Title: SAOUHSC_00513 – Putative TrmH family tRNA/rRNA methyltransferase, Staphylococcus aureus

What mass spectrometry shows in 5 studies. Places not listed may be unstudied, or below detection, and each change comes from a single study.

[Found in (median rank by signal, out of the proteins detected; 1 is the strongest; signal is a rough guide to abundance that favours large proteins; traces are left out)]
cultured cells [#490 of 1500 (5 studies, 320 to 710)]

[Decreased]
A549 cell infection environment vs TSB medium, in ciprofloxacin-sensitive Staphylococcus aureus (strain NCTC 8325 background): 2.3× (n=3)
ciprofloxacin-resistant vs ciprofloxacin-sensitive strain, both in TSB medium, in ciprofloxacin-resistant Staphylococcus aureus (strain NCTC 8325 background) vs ciprofloxacin-sensitive Staphylococcus aureus (strain NCTC 8325 background): 1.7× (n=3)